Pyridoxal 5'-phosphate synthase subunit PDX1.3 (PDX13), Arabidopsis thaliana

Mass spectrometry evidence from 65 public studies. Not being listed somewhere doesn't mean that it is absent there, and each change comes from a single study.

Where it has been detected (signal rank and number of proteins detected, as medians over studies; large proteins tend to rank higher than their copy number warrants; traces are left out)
- rosette  rank 270 of 3800 (3 studies, 200 to 1400)
- embryo  rank 260 of 1900 (1 study)
- whole plant  rank 420 of 4600 (5 studies, 350 to 1000)
- cell suspension culture  rank 460 of 4800 (1 study)
- seedling  rank 470 of 3800 (19 studies, middle half 380 to 920)
- seedling (Arabidopsis thaliana with Actinacidiphila cocklensis)  rank 370 of 2400 (1 study)
- seedling (Arabidopsis thaliana with Actinacidiphila bryophytorum)  rank 390 of 2400 (1 study)
- shoot  rank 730 of 4100 (6 studies, 180 to 2500)
- leaf  rank 610 of 2600 (14 studies, middle half 440 to 850)
- cultured cells  rank 770 of 3500 (3 studies, 500 to 1800)
- seed  rank 920 of 4600 (2 studies, 670 to 1200)
- leaf epidermis  rank 1000 of 3700 (1 study)
- root  rank 1400 of 5700 (6 studies, 410 to 2400)
- mature pollen  rank 1300 of 3700 (1 study)
- leaf epidermis (Arabidopsis thaliana with Fusarium graminearum)  rank 1400 of 3600 (1 study)
- dry seed  rank 1300 of 2800 (1 study)

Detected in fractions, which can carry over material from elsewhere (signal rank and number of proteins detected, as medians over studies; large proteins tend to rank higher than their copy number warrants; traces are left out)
- leaf, membranes  rank 390 of 2600 (1 study)
- leaf, apoplastic fluid  rank 300 of 1300 (1 study)
- chloroplasts  rank 760 of 3700 (1 study)
- cell suspension culture, soluble fraction  rank 1000 of 6000 (1 study)
- hypocotyl, cytosol  rank 870 of 2900 (1 study)
- seed, monosomes  rank 1700 of 5900 (1 study)

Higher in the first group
- combined high light and chilling stress (72 h) vs control conditions, in Col-0 [rosette leaves of Arabidopsis thaliana Col-0 plants]: 2.4× (n=3)
- 8 h high light vs normal light [leaves of 5-week-old Arabidopsis thaliana Col-0 plants]: 1.6× (n=4)
- 48 h vs 26 h after imbibition [seeds of Arabidopsis thaliana Col-0]: 1.5× (n=3)
- imbibed (48 h) vs freshly harvested seeds, polysomal fraction [seeds of Arabidopsis thaliana accession Col-0]: 7.7× (n=3)
- 24 h white light vs 0 h (etiolated) [whole seedlings of Arabidopsis thaliana Col-0 grown 3 days in the dark]: 2× (n=3)
- 48 h white light vs 0 h (etiolated) [whole seedlings of Arabidopsis thaliana Col-0 grown 3 days in the dark]: 1.9× (n=3)
- 72 h white light vs 0 h (etiolated) [whole seedlings of Arabidopsis thaliana Col-0 grown 3 days in the dark]: 2× (n=3)
- 96 h white light vs 0 h (etiolated) [whole seedlings of Arabidopsis thaliana Col-0 grown 3 days in the dark]: 2× (n=3)
- rof1 rof2 double mutant vs wild type, both at 22 °C [rof1 rof2 double mutant Arabidopsis thaliana seedlings vs wild-type Arabidopsis thaliana seedlings]: 1.6× (n=3)
- light-grown vs dark-grown [Arabidopsis thaliana cell suspension cultures]: 1.8× (n=4)

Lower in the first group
- pNHP1 line vs wild type [leaves of 28-day-old Arabidopsis thaliana plants]: 1.7× (n=3)
- pNHP2 line vs wild type [leaves of 28-day-old Arabidopsis thaliana plants]: 1.8× (n=3)
- carbon starvation vs control with carbon [Arabidopsis thaliana Col-0 plants]: 1.9× (n=4)
- nitrogen starvation vs control with nitrogen [Arabidopsis thaliana Col-0 plants]: 1.6× (n=4)
- carbon starvation vs control with carbon, in atg5 knockout [Arabidopsis thaliana plants]: 2.1× (n=4)
- nitrogen starvation vs control with nitrogen, in atg5 knockout [Arabidopsis thaliana plants]: 1.6× (n=4); this study has 3 more such comparisons

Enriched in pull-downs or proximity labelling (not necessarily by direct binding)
- GFP-FREE1 pull-down vs GFP alone [anti-GFP pull-downs from Arabidopsis thaliana seedlings]: quantified only in GFP-FREE1 (n=3)

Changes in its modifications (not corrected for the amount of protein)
- K165 ubiquitination (K-ε-GG) (Q8L940): dexamethasone (10 µM, 6 h, VND7 induction) vs mock, in VND7-VP16-GR line [10-day-old Arabidopsis thaliana seedlings]: 1.8× lower (n=4)
- K19 ubiquitination (K-ε-GG) (Q8L940): dexamethasone (10 µM, 6 h, VND7 induction) vs mock, in VND7-VP16-GR line [10-day-old Arabidopsis thaliana seedlings]: 3.2× lower (n=4)
- K20 ubiquitination (K-ε-GG) (Q8L940): dexamethasone (10 µM, 6 h, VND7 induction) vs mock, in VND7-VP16-GR line [10-day-old Arabidopsis thaliana seedlings]: 2.4× lower (n=4)